## TCP11L1 T-complex 11 like 1, Sus scrofa

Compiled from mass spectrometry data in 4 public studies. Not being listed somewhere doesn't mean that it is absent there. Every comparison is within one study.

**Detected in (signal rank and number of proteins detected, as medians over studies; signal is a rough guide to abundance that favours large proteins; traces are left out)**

oocytes; #1200 of 1700 (1 study)
caudate nucleus; #2500 of 5100 (1 study)
cerebral cortex; #2600 of 4600 (1 study)
anterior pituitary cells; #4200 of 6400 (1 study)
pancreatic ductal organoids; #5000 of 8300 (1 study)